Endogenous peptidome of pancreas from lean C57BLKS db/+ mice (rows 1–253 of 506)

Pancreas from heterozygous db/+ mice on the C57BLKS background was heat-stabilized at dissection. Naturally occurring peptides were recovered through a molecular weight cut-off filter and identified without enzyme constraints. Each entry sums the peptides assigned to one precursor. The pancreas combines exocrine acinar tissue, which secretes digestive enzymes, with endocrine islets that make insulin, glucagon, somatostatin and amylin.

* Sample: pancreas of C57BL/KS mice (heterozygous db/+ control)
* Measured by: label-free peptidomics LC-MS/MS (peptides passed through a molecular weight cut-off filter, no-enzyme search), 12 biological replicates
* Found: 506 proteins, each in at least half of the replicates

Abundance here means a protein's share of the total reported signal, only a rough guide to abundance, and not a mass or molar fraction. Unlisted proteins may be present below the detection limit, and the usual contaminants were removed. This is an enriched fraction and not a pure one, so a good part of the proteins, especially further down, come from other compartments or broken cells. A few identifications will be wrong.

symbol,accession,name,amount (%),detected in
Iapp,P12968,Islet amyloid polypeptide,12,12/12
Dmbt1,Q60997,Scavenger receptor cysteine-rich domain-containing protein DMBT1,7.4,12/12
Gcg,P55095,Pro-glucagon,5.5,12/12
Ins2,P01326,Insulin-2,4.6,12/12
Chga,P26339,Chromogranin-A,4.1,12/12
Amy2a5,P00688,Pancreatic alpha-amylase 2a5,3.5,12/12
Cuzd1,P70412,CUB and zona pellucida-like domain-containing protein 1,3.2,12/12
Ins1,P01325,Insulin-1,3,12/12
P4hb,P09103,Protein disulfide-isomerase,2.4,12/12
Prss3b,Q9CPN9,trypsin,2.1,12/12
Sst,P60041,Somatostatin,2,12/12
Tmsb4x,P20065,Thymosin beta-4,1.9,12/12
Pnlip,Q6P8U6,Pancreatic triacylglycerol lipase,1.9,12/12
Rrbp1,Q99PL5,Ribosome-binding protein 1,1.8,12/12
Eif5a,P63242,Eukaryotic translation initiation factor 5A-1,1.7,12/12
Vkorc1,Q9CRC0,Vitamin K epoxide reductase complex subunit 1,1.6,12/12
Hyou1,Q9JKR6,Hypoxia up-regulated protein 1,1.5,12/12
Try4,Q9R0T7,Trypsin-4,1.5,12/12
Dap,Q91XC8,Death-associated protein 1,1.4,12/12
Cox7b,P56393,"Cytochrome c oxidase subunit 7B, mitochondrial",1.2,12/12
Mcpt4,P21812,Mast cell protease 4,1.1,12/12
Spink1,P09036,Serine protease inhibitor Kazal-type 1,1,12/12
Clps,Q9CQC2,Colipase,0.9,12/12
Eif4h,Q9WUK2,Eukaryotic translation initiation factor 4H,0.9,12/12
Hspa5,P20029,Endoplasmic reticulum chaperone BiP,0.79,12/12
Rps21,Q9CQR2,Small ribosomal subunit protein eS21,0.77,12/12
Rpl38,Q9JJI8,Large ribosomal subunit protein eL38,0.73,12/12
Rnase1,P00683,Ribonuclease pancreatic,0.71,12/12
Nupr1,Q9WTK0,Nuclear protein 1,0.68,12/12
Atp5me,Q06185,"ATP synthase F(0) complex subunit e, mitochondrial",0.67,12/12
Scg2,Q03517,Secretogranin-2,0.67,12/12
Rpl41,P62947,Small ribosomal subunit protein eS32,0.65,12/12
Krt8,P11679,"Keratin, type II cytoskeletal 8",0.65,12/12
Rps23,P62267,Small ribosomal subunit protein uS12,0.64,12/12
Hist1h2ap/Hist1h2ao/Hist1h2an/…,C0HKE9,Histone H2A type 1-P,0.63,12/12
Hsp90b1,P08113,Endoplasmin,0.63,12/12
Rpl4,Q9D8E6,Large ribosomal subunit protein uL4,0.6,12/12
Sec61b,Q9CQS8,Protein transport protein Sec61 subunit beta,0.6,12/12
Vim,P20152,Vimentin,0.6,12/12
Alb,P07724,Albumin,0.58,12/12
Ctsd,P18242,Cathepsin D,0.48,12/12
Scg3,P47867,Secretogranin-3,0.48,12/12
Rps28,P62858,Small ribosomal subunit protein eS28,0.48,12/12
Actb,P60710,"Actin, cytoplasmic 1",0.45,12/12
Cox6a1,P43024,"Cytochrome c oxidase subunit 6A1, mitochondrial",0.43,12/12
Cpa1,Q7TPZ8,Carboxypeptidase A1,0.39,12/12
Krt18,P05784,"Keratin, type I cytoskeletal 18",0.38,12/12
Pdia2,D3Z6P0,Protein disulfide-isomerase A2,0.34,12/12
Serp1/Serp2,Q9Z1W5,Stress-associated endoplasmic reticulum protein 1,0.33,12/12
Hmgn2,P09602,Non-histone chromosomal protein HMG-17,0.32,12/12
Hba,P01942,Hemoglobin subunit alpha,0.31,12/12
Rpl29,P47915,Large ribosomal subunit protein eL29,0.29,12/12
Tmsb10,Q6ZWY8,Thymosin beta-10,0.26,12/12
Prss2,P07146,Anionic trypsin-2,0.26,12/12
Tagln,P37804,Transgelin,0.26,12/12
Chgb,P16014,Secretogranin-1,0.23,12/12
Klk1,P15947,Kallikrein-1,0.23,12/12
Rps10,P63325,Small ribosomal subunit protein eS10,0.22,12/12
Rps19,Q9CZX8,Small ribosomal subunit protein eS19,0.22,12/12
Atp5pf,P97450,"ATP synthase peripheral stalk subunit F6, mitochondrial",0.22,12/12
Rpl31,P62900,Large ribosomal subunit protein eL31,0.21,12/12
Serf2,P84102,Small EDRK-rich factor 2,0.21,12/12
Rplp2,P99027,Large ribosomal subunit protein P2,0.2,12/12
Ppia,P17742,Peptidyl-prolyl cis-trans isomerase A,0.19,12/12
Rpl24,Q8BP67,Large ribosomal subunit protein eL24,0.19,12/12
Ptma,P26350,Prothymosin alpha,0.18,12/12
Sdf2l1,Q9ESP1,Stromal cell-derived factor 2-like protein 1,0.18,12/12
Tmem263,Q9DAM7,Transmembrane protein 263,0.18,12/12
Rps25,P62852,Small ribosomal subunit protein eS25,0.18,12/12
Tma7,Q8K003,Translation machinery-associated protein 7,0.17,12/12
Pcsk2,P21661,Neuroendocrine convertase 2,0.17,12/12
H2bc4,Q6ZWY9,Histone H2B type 1-C/E/G,0.17,12/12
Rpl14,Q9CR57,Large ribosomal subunit protein eL14,0.17,12/12
Serpini2,Q9JK88,Serpin I2,0.17,12/12
Pdia6,Q922R8,Protein disulfide-isomerase A6,0.16,12/12
Ctrb1,Q9CR35,Chymotrypsinogen B,0.16,12/12
Cela1,Q91X79,Chymotrypsin-like elastase family member 1,0.16,12/12
Calr,P14211,Calreticulin,0.15,12/12
Dbi,P31786,Acyl-CoA-binding protein,0.15,12/12
Hamp2/Hamp,Q80T19,Hepcidin-2,0.14,12/12
Cope,O89079,Coatomer subunit epsilon,0.14,12/12
Cstb,Q62426,Cystatin-B,0.14,12/12
Lrrc59,Q922Q8,Leucine-rich repeat-containing protein 59,0.13,12/12
Ica1,P97411,Islet cell autoantigen 1,0.13,12/12
Dnajc3,Q91YW3,DnaJ homolog subfamily C member 3,0.13,12/12
Pnliprp1,Q5BKQ4,Inactive pancreatic lipase-related protein 1,0.13,12/12
Serpinb3b,Q9D1Q5,Serpin B10,0.13,12/12
Cox5a,P12787,"Cytochrome c oxidase subunit 5A, mitochondrial",0.13,12/12
Mcfd2,Q8K5B2,Multiple coagulation factor deficiency protein 2 homolog,0.13,12/12
Gal,P47212,Galanin peptides,0.13,12/12
Hmgn1,P18608,Non-histone chromosomal protein HMG-14,0.13,12/12
Erich5,Q8K0S2,Glutamate-rich protein 5,0.12,12/12
Aars1,Q8BGQ7,"Alanine--tRNA ligase, cytoplasmic",0.12,12/12
Cel,Q64285,Bile salt-activated lipase,0.12,12/12
Reep5,Q60870,Receptor expression-enhancing protein 5,0.12,12/12
Eef1b,O70251,Elongation factor 1-beta,0.11,12/12
Serpina1e,Q00898,Alpha-1-antitrypsin 1-5,0.11,12/12
Pdia5,Q921X9,Protein disulfide-isomerase A5,0.11,12/12
Cpb1,B2RS76,Carboxypeptidase B,0.11,12/12
Sycn,Q8VCK7,Syncollin,0.11,12/12
Rplp1,P47955,Large ribosomal subunit protein P1,0.11,12/12
Tpt1,P63028,Translationally-controlled tumor protein,0.11,12/12
Rpl13,P47963,Large ribosomal subunit protein eL13,0.11,12/12
Gstp1/Gstp2,P19157,Glutathione S-transferase P 1,0.1,12/12
Ftl1,P29391,Ferritin light chain 1,0.1,12/12
Cd99l2,Q8BIF0,CD99 antigen-like protein 2,0.097,12/12
Cldn3,Q9Z0G9,Claudin-3,0.095,12/12
Dnajc5,P60904,DnaJ homolog subfamily C member 5,0.094,12/12
Cela3b,Q9CQ52,Chymotrypsin-like elastase family member 3B,0.092,12/12
Cox8a,Q64445,"Cytochrome c oxidase subunit 8A, mitochondrial",0.09,12/12
Rpn1,Q91YQ5,Dolichyl-diphosphooligosaccharide--protein glycosyltransferase subunit 1,0.089,12/12
Ak3,Q9WTP7,"GTP:AMP phosphotransferase AK3, mitochondrial",0.088,12/12
Ctsb,P10605,Cathepsin B,0.087,12/12
Ssr3,Q9DCF9,Translocon-associated protein subunit gamma,0.087,12/12
Psmb6,Q60692,Proteasome subunit beta type-6,0.086,12/12
Tpd52,E9PUA7,Tumor protein D52,0.085,12/12
Gorasp2,Q99JX3,Golgi reassembly-stacking protein 2,0.085,12/12
Pyy,Q9EPS2,Peptide YY,0.084,12/12
Pm20d2,A3KG59,Xaa-Arg dipeptidase,0.084,12/12
Arfgap3,Q9D8S3,ADP-ribosylation factor GTPase-activating protein 3,0.082,12/12
Rps14,P62264,Small ribosomal subunit protein uS11,0.081,12/12
Pcsk1,P63239,Neuroendocrine convertase 1,0.08,12/12
Tmem97,Q8VD00,Sigma intracellular receptor 2,0.08,12/12
Rps11,P62281,Small ribosomal subunit protein uS17,0.08,12/12
Hspe1,Q64433,"10 kDa heat shock protein, mitochondrial",0.08,12/12
Ndufs5,Q99LY9,NADH dehydrogenase [ubiquinone] iron-sulfur protein 5,0.077,12/12
Nucb2,P81117,Nucleobindin-2,0.076,12/12
Rpl30,P62889,Large ribosomal subunit protein eL30,0.076,12/12
Ranbp1,P34022,Ran-specific GTPase-activating protein,0.075,12/12
Erp29,P57759,Endoplasmic reticulum resident protein 29,0.074,12/12
Efhd2,Q9D8Y0,EF-hand domain-containing protein D2,0.072,11/12
Eif3g,Q9Z1D1,Eukaryotic translation initiation factor 3 subunit G,0.072,12/12
Capns1,O88456,Calpain small subunit 1,0.072,12/12
Pcsk1n,Q9QXV0,ProSAAS,0.07,12/12
Eef1a1,P10126,Elongation factor 1-alpha 1,0.069,12/12
Cltb,Q6IRU5,Clathrin light chain B,0.069,12/12
Hdlbp,Q8VDJ3,Vigilin,0.067,12/12
Pcbp2,Q61990,Poly(rC)-binding protein 2,0.067,12/12
Rpl7,P14148,Large ribosomal subunit protein uL30,0.066,12/12
Gbf1,Q6DFZ1,Golgi-specific brefeldin A-resistance guanine nucleotide exchange factor 1,0.066,12/12
Apoa2,P09813,Apolipoprotein A-II,0.065,12/12
Mapk1ip1l,Q8BH93,MAPK-interacting and spindle-stabilizing protein-like,0.062,12/12
Tagln2,Q9WVA4,Transgelin-2,0.062,12/12
Cckar,O08786,Cholecystokinin receptor type A,0.061,12/12
Cst3,P21460,Cystatin-C,0.06,12/12
Rad23b,P54728,UV excision repair protein RAD23 homolog B,0.06,12/12
Txndc5,Q91W90,Thioredoxin domain-containing protein 5,0.059,12/12
Clta,O08585,Clathrin light chain A,0.058,12/12
Cnpy3,Q9DAU1,Protein canopy homolog 3,0.058,12/12
Rplp0,P14869,Large ribosomal subunit protein uL10,0.057,12/12
Plin3,Q9DBG5,Perilipin-3,0.055,12/12
Camk1d,Q8BW96,Calcium/calmodulin-dependent protein kinase type 1D,0.055,12/12
Eif1,P48024,Eukaryotic translation initiation factor 1,0.054,12/12
Eif5,P59325,Eukaryotic translation initiation factor 5,0.053,12/12
Cela2a,P05208,Chymotrypsin-like elastase family member 2A,0.052,12/12
Rnaset2b/Rnaset2a,C0HKG6,Ribonuclease T2-B,0.052,12/12
Ndufa1,O35683,NADH dehydrogenase [ubiquinone] 1 alpha subcomplex subunit 1,0.051,12/12
Rabac1,Q9Z0S9,Prenylated Rab acceptor protein 1,0.051,12/12
Rpl19,P84099,Large ribosomal subunit protein eL19,0.049,12/12
Ehbp1l1,Q99MS7,EH domain-binding protein 1-like protein 1,0.049,11/12
Cast,Q8CE80,Calpastatin,0.048,12/12
Gpi,P06745,Glucose-6-phosphate isomerase,0.047,12/12
Serpina1c,A0A0R4J0X5,"Serine (or cysteine) peptidase inhibitor, clade A, member 1C",0.047,12/12
Ost4,Q99LX8,Dolichyl-diphosphooligosaccharide--protein glycosyltransferase subunit 4,0.047,12/12
Prss8,Q9ESD1,Prostasin,0.047,12/12
Scg5,P12961,Neuroendocrine protein 7B2,0.046,12/12
Cpa3,P15089,Mast cell carboxypeptidase A,0.045,12/12
Ndufa4,Q62425,Cytochrome c oxidase subunit NDUFA4,0.045,11/12
Pnliprp2,P17892,Pancreatic lipase-related protein 2,0.044,12/12
Prr15l,Q8JZM2,Proline-rich protein 15-like protein,0.043,12/12
Map2,P20357,Microtubule-associated protein 2,0.043,12/12
Niban1,Q3UW53,Protein Niban 1,0.043,12/12
Btf3,Q64152,Transcription factor BTF3,0.041,12/12
Man2b1,O09159,Lysosomal alpha-mannosidase,0.041,12/12
Eef2,P58252,Elongation factor 2,0.041,12/12
Srp9,P49962,Signal recognition particle 9 kDa protein,0.041,12/12
Fau,P62862,Ubiquitin-like FUBI-ribosomal protein eS30 fusion protein,0.041,12/12
Ndufc1,Q9CQY9,"NADH dehydrogenase [ubiquinone] 1 subunit C1, mitochondrial",0.041,12/12
Spcs2,Q9CYN2,Signal peptidase complex subunit 2,0.04,12/12
Tram1,Q91V04,Translocating chain-associated membrane protein 1,0.038,12/12
Hbb-bs,A8DUK4,Beta-globin,0.038,12/12
Hmgb1,P63158,High mobility group protein B1,0.038,12/12
Rps2,P25444,Small ribosomal subunit protein uS5,0.037,12/12
Rps17,P63276,Small ribosomal subunit protein eS17,0.037,12/12
H2aj,Q8R1M2,Histone H2A.J,0.037,12/12
Vamp8,O70404,Vesicle-associated membrane protein 8,0.036,11/12
Fga,E9PV24,Fibrinogen alpha chain,0.035,12/12
Cct3,P80318,T-complex protein 1 subunit gamma,0.035,12/12
Hspa9,P38647,"Stress-70 protein, mitochondrial",0.034,12/12
Eif4ebp1,Q60876,Eukaryotic translation initiation factor 4E-binding protein 1,0.034,12/12
Mbp,P04370,Myelin basic protein,0.033,12/12
Atp5pb,Q9CQQ7,"ATP synthase peripheral stalk subunit b, mitochondrial",0.033,12/12
Rdx,P26043,Radixin,0.032,12/12
Eif3j1/Eif3j2,Q3UGC7,Eukaryotic translation initiation factor 3 subunit J-A,0.032,12/12
Rpsa,P14206,Small ribosomal subunit protein uS2,0.032,11/12
Clu,Q06890,Clusterin,0.032,12/12
Mtatp6,P00848,ATP synthase F(0) complex subunit a,0.031,12/12
Cox7a2,P48771,"Cytochrome c oxidase subunit 7A2, mitochondrial",0.03,12/12
Ggh,Q9Z0L8,Gamma-glutamyl hydrolase,0.03,12/12
Pabpc4,A3KFU5,Polyadenylate-binding protein,0.03,12/12
Serpinb1a,Q9D154,Leukocyte elastase inhibitor A,0.03,12/12
Pcbp1,P60335,Poly(rC)-binding protein 1,0.028,12/12
Rps6,P62754,Small ribosomal subunit protein eS6,0.028,10/12
Ppp1r1b,Q60829,Protein phosphatase 1 regulatory subunit 1B,0.027,12/12
Ucn3,Q924A4,Urocortin-3,0.027,12/12
Os9,Q8K2C7,Protein OS-9,0.027,12/12
Rps27a,P62983,Ubiquitin-ribosomal protein eS31 fusion protein,0.027,12/12
Arcn1,Q5XJY5,Coatomer subunit delta,0.027,12/12
Eif4g1,Q6NZJ6,Eukaryotic translation initiation factor 4 gamma 1,0.027,12/12
Aldh6a1,Q9EQ20,"Methylmalonate-semialdehyde/malonate-semialdehyde dehydrogenase [acylating], mitochondrial",0.026,12/12
Map4,P27546,Microtubule-associated protein 4,0.026,12/12
Podxl,Q9R0M4,Podocalyxin,0.026,12/12
Rps15,P62843,Small ribosomal subunit protein uS19,0.026,12/12
Manf,Q9CXI5,Mesencephalic astrocyte-derived neurotrophic factor,0.026,12/12
Cavin2,Q63918,Caveolae-associated protein 2,0.026,12/12
Txndc15,Q6P6J9,Thioredoxin domain-containing protein 15,0.025,12/12
Atp5pd,Q9DCX2,"ATP synthase peripheral stalk subunit d, mitochondrial",0.025,12/12
Slc35b1,P97858,Solute carrier family 35 member B1,0.025,12/12
Rpl32,P62911,Large ribosomal subunit protein eL32,0.025,12/12
Rnh1,Q91VI7,Ribonuclease inhibitor,0.025,12/12
Chchd10,Q7TNL9,Coiled-coil-helix-coiled-coil-helix domain containing 10,0.024,12/12
Txnl1,Q8CDN6,Thioredoxin-like protein 1,0.024,12/12
Eif5b,Q05D44,Eukaryotic translation initiation factor 5B,0.024,11/12
Serbp1,Q9CY58,SERPINE1 mRNA-binding protein 1,0.023,12/12
Sec31a,Q3UPL0,Protein transport protein Sec31A,0.023,12/12
S100a10,P08207,Protein S100-A10,0.023,12/12
Rap1gap2,Q5SVL6,Rap1 GTPase-activating protein 2,0.023,12/12
Cma1,P21844,Chymase,0.022,11/12
Abcf1,Q6P542,ATP-binding cassette sub-family F member 1,0.022,12/12
Atp5f1d,Q9D3D9,"ATP synthase F(1) complex subunit delta, mitochondrial",0.022,12/12
Gamt,O35969,Guanidinoacetate N-methyltransferase,0.022,12/12
Rps27l,Q6ZWY3,Small ribosomal subunit protein eS27-like,0.021,12/12
Alcam,Q61490,CD166 antigen,0.021,12/12
Vip,A0A0R4J003,Vasoactive intestinal polypeptide,0.021,12/12
Uba52,P62984,Ubiquitin-ribosomal protein eL40 fusion protein,0.02,12/12
Echs1,Q8BH95,"Enoyl-CoA hydratase, mitochondrial",0.02,11/12
Vamp3,P63024,Vesicle-associated membrane protein 3,0.02,12/12
Sypl1,O09117,Synaptophysin-like protein 1,0.019,12/12
Pfn1,P62962,Profilin-1,0.019,11/12
Cavin1,O54724,Caveolae-associated protein 1,0.019,12/12
Prdx4,O08807,Peroxiredoxin-4,0.019,12/12
Uba5,Q8VE47,Ubiquitin-like modifier-activating enzyme 5,0.018,11/12
Paip2b,Q91W45,Polyadenylate-binding protein-interacting protein 2B,0.018,12/12
Dpysl2,O08553,Dihydropyrimidinase-related protein 2,0.018,12/12
Uqcrfs1,Q9CR68,"Cytochrome b-c1 complex subunit Rieske, mitochondrial",0.017,12/12
Rps5,P97461,Small ribosomal subunit protein uS7,0.017,12/12
Rps29,P62274,Small ribosomal subunit protein uS14,0.017,11/12
Snd1,Q78PY7,Staphylococcal nuclease domain-containing protein 1,0.017,11/12
Ybx1,P62960,Y-box-binding protein 1,0.017,12/12
Ssr1,Q9CY50,Translocon-associated protein subunit alpha,0.017,6/12
Naca,P70670,"Nascent polypeptide-associated complex subunit alpha, muscle-specific form",0.017,12/12
Lbh,Q9CX60,Protein LBH,0.017,11/12
Q91V76,Q91V76,Ester hydrolase C11orf54 homolog,0.017,12/12

Islet hormone precursors rank highest: islet amyloid polypeptide, proglucagon, insulin-1 and -2, somatostatin and chromogranin-A. These sit alongside acinar products such as amylase, trypsins, pancreatic lipase, colipase and the trypsin inhibitor Spink1. Fragments of ER chaperones (BiP, endoplasmin, Hyou1, protein disulfide-isomerase) reflect the large secretory load of acinar cells, while albumin and hemoglobin fragments come from blood.